**Sus scrofa TAPBP (Tapasin)**

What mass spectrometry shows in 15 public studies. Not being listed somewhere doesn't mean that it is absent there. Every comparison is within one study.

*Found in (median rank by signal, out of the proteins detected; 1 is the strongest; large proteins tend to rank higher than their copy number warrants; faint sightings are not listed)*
• peripheral blood mononuclear cells  #510 of 2800 (1 study)
• lung  #1000 of 6100 (1 study)
• pancreatic ductal organoids  #1200 of 8300 (1 study)
• vocal fold  #530 of 1600 (1 study)
• anterior pituitary cells  #1200 of 6400 (1 study)
• lung lower lobe  #940 of 3200 (1 study)
• lung upper lobe  #930 of 2900 (1 study)
• heart left ventricle  #1400 of 3500 (1 study)
• right ventricle  #1700 of 5000 (1 study)
• right atrium  #1800 of 5200 (1 study)
• left ventricle  #1700 of 5000 (1 study)
• left atrium  #2000 of 5200 (1 study)
• liver  #1200 of 1900 (1 study)
• granulosa cells  #1700 of 3100 (1 study)
• heart  #1500 of 2400 (1 study)
• pituitary gland  #3200 of 6400 (1 study)
• pancreas  #3300 of 6500 (2 studies, 2800 to 3800)

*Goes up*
• longissimus dorsi muscle of large-body Lijiang pigs | 6 months vs 0 months old, large-body Lijiang pigs | 3.3× (n=3)
• longissimus dorsi muscle of small-body Lijiang pigs | 6 months vs 0 months old, small-body Lijiang pigs | 2.6× (n=3)